## BOLA1 (BolA family member 1), Macaca fascicularis

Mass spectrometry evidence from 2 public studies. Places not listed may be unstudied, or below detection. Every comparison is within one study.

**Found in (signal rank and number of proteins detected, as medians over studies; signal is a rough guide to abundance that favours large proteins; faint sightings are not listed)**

- spinal cord | no. 2700 of 5200 (1 study)
- cerebral cortex | no. 3300 of 5300 (1 study)

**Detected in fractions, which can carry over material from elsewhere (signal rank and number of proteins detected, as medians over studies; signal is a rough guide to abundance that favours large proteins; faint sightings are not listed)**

- cerebral cortex, synaptosomes | no. 1900 of 7900 (1 study)